Title: RAD51C interaction partners in etoposide-treated human MCF7 breast cancer cells

FLAG-tagged RAD51C was expressed in MCF7 breast adenocarcinoma cells, and the cells were treated with etoposide. Anti-FLAG pull-downs were then compared with pull-downs from cells lacking a tagged bait. Etoposide poisons topoisomerase II and creates DNA double-strand breaks. RAD51C is a RAD51 paralog that works in homologous recombination repair.

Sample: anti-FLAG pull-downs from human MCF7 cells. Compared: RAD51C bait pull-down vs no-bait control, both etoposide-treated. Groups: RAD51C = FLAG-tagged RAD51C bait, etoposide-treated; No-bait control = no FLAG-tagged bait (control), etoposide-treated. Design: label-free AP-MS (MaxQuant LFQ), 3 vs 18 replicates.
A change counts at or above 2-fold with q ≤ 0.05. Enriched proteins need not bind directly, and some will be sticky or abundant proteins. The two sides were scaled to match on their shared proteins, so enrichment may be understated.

Of 682 proteins compared, 1 was enriched.

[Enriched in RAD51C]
• RAD51C – DNA repair protein RAD51 homolog 3 [O43502] [3100x, 3/3 agree]

Only the bait itself passed the enrichment threshold. None of RAD51C's known paralog partners, such as RAD51B, RAD51D, XRCC2 or XRCC3, were called enriched under these conditions.